# Chitinase 1, putative, expressed (LOC_Os10g28120) in Oryza sativa

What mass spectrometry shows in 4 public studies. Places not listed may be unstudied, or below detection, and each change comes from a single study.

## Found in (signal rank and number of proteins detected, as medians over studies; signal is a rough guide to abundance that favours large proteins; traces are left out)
  seedling [rank 240 of 4200 (1 study)]
  leaf (Oryza sativa with Magnaporthe oryzae) [rank 240 of 2300 (1 study)]
  shoot [rank 720 of 4300 (1 study)]
  shoot (Oryza sativa with Rhizoctonia solani) [rank 900 of 4300 (1 study)]
  anther [rank 660 of 1700 (1 study)]

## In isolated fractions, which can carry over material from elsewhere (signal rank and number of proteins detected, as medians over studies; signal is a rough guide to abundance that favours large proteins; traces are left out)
  shoot, extracellular vesicles (Oryza sativa with Rhizoctonia solani) [rank 390 of 3300 (1 study)]
  shoot, extracellular vesicles [rank 480 of 3900 (1 study)]